Quinone oxidoreductase 2 (qorB), Escherichia coli

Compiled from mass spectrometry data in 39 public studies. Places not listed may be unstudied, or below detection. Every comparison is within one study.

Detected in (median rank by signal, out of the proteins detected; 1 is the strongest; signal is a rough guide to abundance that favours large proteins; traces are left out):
• cultured cells; no. 1100 of 2000 (34 studies, middle half 970 to 1300)
• biofilm; no. 1200 of 2100 (2 studies, 1100 to 1400)
• cultured cells (Escherichia coli with Escherichia virus T7); no. 1500 of 2700 (1 study)
• cultured cells (Escherichia coli with Escherichia phage hildybeyeler); no. 1400 of 2400 (1 study)

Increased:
• Escherichia coli K-12 cells growing in LB | 90 min outgrowth vs stationary phase (0 min) | 2.3× (n=2)
• engineered formatotrophic Escherichia coli K4 strains | K4M* strain vs K4e parental strain | quantified only in K4M* (n=3)
• engineered formatotrophic Escherichia coli K4 strains | evolved K4Me1 vs K4e parental strain | quantified only in K4Me1 (n=3)
• engineered formatotrophic Escherichia coli K4 strains | evolved K4Me2 vs K4e parental strain | quantified only in K4Me2 (n=3)

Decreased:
• uropathogenic Escherichia coli CFT073 cells grown in MOPS glucose minimal medium | aerobic vs anaerobic growth, wild type | 3× (n=3)
• Escherichia coli ATCC 25922 grown to early stationary phase in Mueller-Hinton broth | nitroxoline-resistant mutant M10 vs wild type | 2.3× (n=4)
• Escherichia coli ATCC 25922 cultures in LB medium | recA deletion vs wild type, both treated with ciprofloxacin | 1.6× (n=6)
• Escherichia coli BW25113 cells grown in M9 minimal medium | glucose plus casamino acids vs glucose only, argR deletion | 1.6× (n=3)
• Escherichia coli cells grown in M9 minimal medium | glucose plus casamino acids vs glucose only, strain LY177 | 1.5× (n=3)